**OSJNBa0069D17.1 OSJNBa0069D17.1 protein, Oryza sativa**

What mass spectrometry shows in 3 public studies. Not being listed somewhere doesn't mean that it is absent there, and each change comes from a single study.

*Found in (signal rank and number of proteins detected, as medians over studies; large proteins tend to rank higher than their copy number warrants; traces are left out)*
• seed [#2000 of 6000 (1 study)]
• leaf [#5500 of 7800 (3 studies, 4300 to 5900)]

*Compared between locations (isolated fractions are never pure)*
• seed vs leaf [Oryza sativa]: 4.4x higher (n=3)